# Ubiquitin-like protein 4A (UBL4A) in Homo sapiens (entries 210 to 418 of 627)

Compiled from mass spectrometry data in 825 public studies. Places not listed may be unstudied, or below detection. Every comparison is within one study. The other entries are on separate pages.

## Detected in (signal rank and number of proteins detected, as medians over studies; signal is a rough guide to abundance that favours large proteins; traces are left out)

* lung tumor — no. 2600 of 6800 (2 studies, 2500 to 2800)
* H4 neuroglioma cells — no. 1900 of 3500 (1 study)
* neural stem cells — no. 2900 of 8400 (2 studies, 2800 to 3100)
* DLD-1 cells — no. 2600 of 6600 (5 studies, 2500 to 4200)
* MM.1S cells — no. 2500 of 5900 (7 studies, 1600 to 4400)
* WM239A cells — no. 2700 of 7200 (1 study)
* heart left ventricle — no. 2600 of 6800 (2 studies, 2200 to 3100)
* CA1 region of hippocampus — no. 2300 of 5300 (1 study)
* colon goblet cells — no. 2600 of 6800 (1 study)
* breast tumor — no. 2100 of 4100 (5 studies, 2000 to 2500)
* NBL-S cells — no. 2000 of 3900 (1 study)
* U937 cells — no. 2400 of 5400 (6 studies, 1600 to 2900)
* skeletal muscle — no. 2200 of 4600 (2 studies, 1800 to 2600)
* HT-29 cells — no. 3000 of 8300 (4 studies, 2300 to 3600)
* intestinal organoid monolayers (Homo sapiens with microbial community) — no. 2600 of 6300 (1 study)
* QBI-293 cells — no. 2700 of 7000 (1 study)
* U251 cells — no. 2700 of 6600 (2 studies, 1700 to 3600)
* KM12 cells — no. 2700 of 6700 (1 study)
* skin fibroblasts — no. 2300 of 5000 (4 studies, 1100 to 3300)
* pancreatic stroma — no. 2400 of 5300 (1 study)
* HMEC-1 cells — no. 1900 of 3300 (1 study)
* SK-N-BE(2)-C cells — no. 2200 of 4700 (1 study)
* Caco-2 cells (Homo sapiens with Severe acute respiratory syndrome coronavirus 2) — no. 2300 of 5100 (4 studies, 1700 to 2900)
* colorectal cancer organoids — no. 2600 of 6300 (2 studies, 2500 to 2700)
* neuroepithelial stem cells — no. 1900 of 3200 (1 study)
* MDA-MB-231 cells — no. 2500 of 5700 (22 studies, middle half 1600 to 2900)
* COR-L24 cells — no. 3000 of 8500 (1 study)
* Caco-2 cells — no. 2400 of 5200 (5 studies, 2200 to 3000)
* SK-OV-3 cells — no. 2300 of 4800 (3 studies, 300 to 2900)
* colon — no. 2300 of 4800 (3 studies, 2300 to 3300)
* dermal microvascular endothelial cells — no. 2700 of 6700 (2 studies, 2200 to 3200)
* HepG2 cells — no. 2800 of 7000 (16 studies, middle half 2200 to 3300)
* frontal cortex — no. 2100 of 3900 (4 studies, 1900 to 2900)
* Burkitt lymphoma tumor — no. 2300 of 4900 (1 study)
* OCI-AML3 cells — no. 2200 of 4500 (2 studies, 1100 to 3300)
* H1975 cells — no. 1800 of 3000 (1 study)
* induced pluripotent stem cells — no. 3000 of 7800 (10 studies, middle half 2600 to 3600)
* monocyte-derived macrophages — no. 2500 of 5700 (4 studies, 1900 to 3800)
* HFFF-TERT fibroblasts (Homo sapiens with human cytomegalovirus) — no. 2500 of 5800 (1 study)
* Mono-Mac-6 cells — no. 2600 of 6000 (1 study)
* intrahepatic cholangiocarcinoma cell lines — no. 1700 of 2700 (1 study)
* skin — no. 2400 of 5200 (1 study)
* Huh7 cells — no. 2900 of 7400 (9 studies, middle half 2200 to 2900)
* Huh7 xenograft tumor (Homo sapiens with Mus musculus) — no. 2200 of 4400 (1 study)
* HUVEC — no. 2900 of 7500 (4 studies, 1800 to 4300)
* OPM-2 cells — no. 3000 of 8100 (1 study)
* NCI-H23 cells — no. 2500 of 5400 (2 studies, 1300 to 3600)
* CaOV3 cells — no. 2400 of 5000 (1 study)
* brain microvascular endothelial cells — no. 2400 of 4900 (5 studies, 2100 to 2500)
* Huh7 cells (Homo sapiens with SARS coronavirus) — no. 2700 of 6500 (1 study)
* gingival fibroblasts (Homo sapiens with Human alphaherpesvirus 1) — no. 2400 of 5200 (1 study)
* glioblastoma cells — no. 2800 of 6800 (4 studies, 2100 to 3600)
* lung — no. 2900 of 7300 (4 studies, 1800 to 3400)
* luminal progenitor cells — no. 2600 of 5800 (1 study)
* myocardium — no. 1800 of 2800 (1 study)
* RC-K8 cells — no. 3000 of 7800 (1 study)
* aortic endothelial cells — no. 3200 of 8600 (1 study)
* kidney tubular epithelial cells — no. 3300 of 9200 (1 study)
* pancreas — no. 2700 of 6200 (3 studies, 2200 to 3400)
* HaCaT cells — no. 3200 of 8400 (3 studies, 2600 to 3500)
* exocrine pancreas — no. 2600 of 5800 (2 studies, 2500 to 2800)
* AC16 cells (Homo sapiens with Severe acute respiratory syndrome coronavirus 2) — no. 2300 of 4400 (1 study)
* blood platelets — no. 2100 of 3700 (2 studies, 1900 to 2300)
* A549 cells (Homo sapiens with Severe acute respiratory syndrome coronavirus 2) — no. 2700 of 6000 (2 studies, 2000 to 3300)
* HFFF-TERT fibroblasts (Homo sapiens with Human betaherpesvirus 5) — no. 3100 of 7800 (1 study)
* mesenchymal stem cells — no. 2900 of 6900 (2 studies, 2600 to 3100)
* HK-2 cells — no. 2400 of 4600 (2 studies, 2000 to 2700)
* induced regulatory T cells — no. 2100 of 3500 (1 study)
* esophagus — no. 2700 of 5800 (3 studies, 2100 to 3900)
* MRC-5 cells (Homo sapiens with Simian adenovirus Y25 with Severe acute respiratory syndrome coronavirus 2) — no. 2700 of 5900 (1 study)
* CD34+ hematopoietic stem/progenitor cells — no. 2900 of 7000 (1 study)
* head and neck squamous cell carcinoma tumor — no. 3300 of 9200 (1 study)
* cancer cell lines — no. 2900 of 6900 (2 studies)
* OCI-AML5 cells — no. 2700 of 5900 (1 study)
* left ventricle — no. 2600 of 5600 (4 studies, 2100 to 2800)
* A375 cells — no. 2700 of 6100 (11 studies, middle half 2000 to 3200)
* right atrium — no. 2500 of 5200 (2 studies, 2500 to 2600)
* embryoid bodies — no. 2400 of 4700 (1 study)
* MCF10A cells — no. 3000 of 7200 (5 studies, 1400 to 4200)
* GSC456 glioblastoma stem cells — no. 2900 of 7000 (1 study)
* Calu-3 cells — no. 3000 of 7400 (2 studies, 2800 to 3300)
* LX-2 cells — no. 3000 of 7300 (2 studies, 2000 to 4000)
* A549 cells (Homo sapiens with Influenza A virus) — no. 3000 of 7100 (4 studies, 590 to 4100)
* pancreatic duct-like organoids — no. 2500 of 5000 (2 studies, 1200 to 3800)
* VL-17A cells — no. 2800 of 6100 (1 study)
* OVCAR-3 cells — no. 3300 of 8700 (2 studies, 3000 to 3600)
* UT-7 cells — no. 2700 of 5900 (1 study)
* interventricular septum — no. 2600 of 5400 (1 study)
* giant cell tumor of bone cells — no. 3000 of 7000 (1 study)
* naive T cells — no. 2600 of 5400 (1 study)
* iPSC-derived neuronal cells — no. 3100 of 7600 (1 study)
* MEG-01 cells — no. 3100 of 7300 (2 studies, 2600 to 3500)
* synovial fibroblasts — no. 2300 of 4100 (2 studies, 1300 to 3300)
* prostate cancer cells — no. 3300 of 8400 (2 studies, 2600 to 3900)
* Hs 766T cells — no. 1900 of 2700 (1 study)
* lung endothelial cells — no. 3300 of 8500 (1 study)
* pluripotent stem cells — no. 2700 of 5600 (1 study)
* BJ-5ta cells — no. 2900 of 6400 (1 study)
* transplanted colon organoids — no. 2500 of 4700 (1 study)
* cerebral organoids — no. 3000 of 6800 (4 studies, 2100 to 3000)
* bone marrow plasma cells — no. 2500 of 4900 (2 studies, 1900 to 3200)
* T-ALL cells — no. 3100 of 7500 (1 study)
* OVSAHO cells — no. 2600 of 5000 (1 study)
* telencephalic organoids — no. 2800 of 5900 (1 study)
* cultured cancer cells — no. 3300 of 8300 (1 study)
* skin tumor — no. 2900 of 6500 (1 study)
* skin-derived mast cells — no. 2300 of 4100 (1 study)
* kidney endothelial cells — no. 3400 of 8500 (1 study)
* BLM cells — no. 3200 of 7700 (1 study)
* HD-MB03 cells — no. 2400 of 4300 (2 studies, 2300 to 2500)
* NB1 cells — no. 3300 of 8300 (2 studies, 3200 to 3500)
* activated CD4+ T cells — no. 2200 of 3400 (1 study)
* temporal cortex — no. 2500 of 4800 (2 studies, 2300 to 2800)
* A549-ACE2 cells — no. 2700 of 5400 (2 studies, 2400 to 3000)
* cardiac endothelial cells — no. 3400 of 8400 (1 study)
* A375R cells — no. 2800 of 5600 (1 study)
* brain endothelial cells — no. 3400 of 8500 (1 study)
* LUHMES cells — no. 2500 of 4700 (2 studies, 2400 to 2700)
* lentoid bodies — no. 3500 of 8700 (1 study)
* A-498 cells — no. 3200 of 7400 (1 study)
* embryonic stem cells — no. 3300 of 8100 (4 studies, 1400 to 4900)
* MOLT-4 cells — no. 2800 of 5600 (2 studies, 2500 to 3100)
* PeTa cells — no. 2200 of 3700 (1 study)
* A549 cells — no. 3100 of 6700 (20 studies, middle half 2300 to 3400)
* anterior lens capsule — no. 2800 of 5500 (1 study)
* jejunal enteroids — no. 3100 of 6700 (1 study)
* blood outgrowth endothelial cells — no. 3400 of 8300 (1 study)
* LS174T cells — no. 2200 of 3500 (1 study)
* articular chondrocytes — no. 3200 of 7200 (1 study)
* SU.86.86 cells — no. 3300 of 7900 (1 study)
* dermal fibroblasts — no. 2700 of 5000 (5 studies, 1800 to 2800)
* NALM-6 cells — no. 3400 of 8100 (1 study)
* PL-21 cells — no. 2800 of 5700 (1 study)
* gastric cancer cell lines — no. 3300 of 7500 (1 study)
* liver endothelial cells — no. 3500 of 8400 (1 study)
* TT cells — no. 3400 of 8100 (1 study)
* 143B cells — no. 2500 of 4500 (1 study)
* cerebellum — no. 2300 of 3800 (2 studies, 2200 to 2500)
* iPSC-derived neural cells — no. 3400 of 8300 (1 study)
* MOLM-13 cells — no. 3300 of 7600 (2 studies, 2500 to 4000)
* T cells — no. 2500 of 4400 (5 studies, 1800 to 2500)
* jejunal mucosa — no. 3000 of 6400 (1 study)
* Ewing sarcoma cells — no. 3200 of 7300 (1 study)
* LP-1 cells — no. 3400 of 8100 (1 study)
* Hs 578T cells — no. 2800 of 5600 (2 studies, 1800 to 3900)
* Capan-2 cells — no. 2700 of 4900 (1 study)
* A549-ACE2 cells (Homo sapiens with Severe acute respiratory syndrome coronavirus 2) — no. 2800 of 5400 (2 studies, 2500 to 3100)
* differentiated neurons — no. 2200 of 3200 (1 study)
* right atrial appendage — no. 2400 of 3900 (1 study)
* osteosarcoma cells — no. 3200 of 7100 (1 study)
* cerebral cortex — no. 2800 of 5500 (4 studies, 1200 to 3800)
* hepatic progenitor cells — no. 2200 of 3400 (1 study)
* pericytes — no. 3100 of 6500 (1 study)
* HSC-6 cells — no. 2200 of 3200 (1 study)
* RPMI-8226 cells — no. 3000 of 6200 (2 studies, 2500 to 3500)
* induced neurons — no. 3300 of 7600 (3 studies, 2900 to 3900)
* kidney — no. 2800 of 5400 (2 studies, 2800 to 2900)
* T24 cells — no. 2900 of 5700 (3 studies, 2000 to 3000)
* HEL cells — no. 2900 of 5500 (1 study)
* CD4+ T cells — no. 3400 of 7700 (2 studies, 2000 to 4800)
* naive pluripotent stem cells — no. 2500 of 4300 (1 study)
* ovarian tumor — no. 3500 of 8100 (2 studies, 3300 to 3700)
* SIG-M5 cells — no. 3000 of 5800 (1 study)
* SKM-1 cells — no. 3000 of 6000 (1 study)
* NB4 cells — no. 3000 of 6000 (1 study)
* differentiated neural progenitor cells — no. 3000 of 5900 (1 study)
* AGS cells — no. 2800 of 5300 (3 studies, 2400 to 3400)
* AML cells — no. 3000 of 5800 (4 studies, 1500 to 4100)
* A549 cells (Homo sapiens with Simian adenovirus Y25 with Severe acute respiratory syndrome coronavirus 2) — no. 3100 of 6400 (1 study)
* H4 cells — no. 2800 of 5100 (1 study)
* KG-1a cells — no. 3000 of 6000 (1 study)
* chronic lymphocytic leukemia cells — no. 2500 of 4000 (2 studies, 2100 to 2900)
* soleus muscle — no. 2700 of 4700 (2 studies, 2400 to 3000)
* colorectal tumor — no. 3500 of 8000 (2 studies, 3500 to 3600)
* bone marrow mesenchymal stem cells — no. 2900 of 5500 (2 studies, 2300 to 3500)
* HT-1080 cells — no. 3200 of 6600 (4 studies, 500 to 5000)
* LS1034 cells — no. 3500 of 7900 (1 study)
* lung microvascular endothelial cells — no. 2700 of 4600 (1 study)
* DU145 cells — no. 3100 of 6200 (2 studies, 2800 to 3400)
* MM6 cells — no. 3100 of 5900 (1 study)
* ES-2 cells — no. 2800 of 4800 (1 study)
* HPAC cells — no. 3100 of 6100 (1 study)
* SET-2 cells — no. 3100 of 5900 (1 study)
* Ewing sarcoma xenograft tumors (Homo sapiens with Mus musculus) — no. 3000 of 5600 (1 study)
* colorectal adenoma — no. 2900 of 5200 (2 studies, 2700 to 3100)
* KG-1 cells — no. 3100 of 6000 (1 study)
* medulloblastoma — no. 3500 of 7700 (2 studies, 2600 to 4500)
* monocytes — no. 2500 of 3900 (1 study)
* kidney cortex — no. 3200 of 6200 (1 study)
* occipital cortex — no. 2500 of 3800 (1 study)
* A549 cells (Homo sapiens with Influenza B virus) — no. 3000 of 5300 (1 study)
* ERα-CALUX cells — no. 2800 of 4700 (1 study)
* hepatocytes — no. 2700 of 4500 (1 study)
* MIA PaCa-2 cells — no. 3200 of 6100 (8 studies, middle half 2900 to 4200)
* ARPE-19 cells — no. 3300 of 6600 (2 studies, 2700 to 3900)
* sperm — no. 2900 of 5000 (1 study)
* IGROV1 cells — no. 3000 of 5200 (1 study)
* jejunal enterocytes — no. 3200 of 6200 (1 study)
* PLB-985 cells — no. 3200 of 5900 (1 study)
* liver — no. 3000 of 5300 (7 studies, 2400 to 4000)
* MKL-1 cells (Homo sapiens with Merkel cell polyomavirus) — no. 2600 of 3900 (1 study)
* NT2-D1 cells — no. 2900 of 4800 (1 study)
* aortic valve — no. 2600 of 3800 (1 study)
* NIH:OVCAR-3 cells — no. 2900 of 4900 (1 study)
* PSN1 cells — no. 3900 of 8900 (1 study)
* EGI-1 cells — no. 3200 of 5800 (1 study)
* Huh7 cells (Homo sapiens with MERS coronavirus) — no. 3400 of 6900 (1 study)
* K029A cells — no. 3400 of 6600 (1 study)
* HCCLM3 cells — no. 3200 of 5800 (1 study)